Glycosyltransferase (LOC100787483), Glycine max

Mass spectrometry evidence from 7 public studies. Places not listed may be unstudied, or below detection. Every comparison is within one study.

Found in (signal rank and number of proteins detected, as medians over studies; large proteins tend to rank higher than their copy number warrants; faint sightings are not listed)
root [no. 760 of 5500 (1 study)]
seed [no. 810 of 3500 (1 study)]
alternative protein food [no. 950 of 4300 (1 study)]
tofu [no. 640 of 1300 (1 study)]
leaf [no. 1500 of 4500 (2 studies, 920 to 2000)]
radicle [no. 1400 of 3100 (1 study)]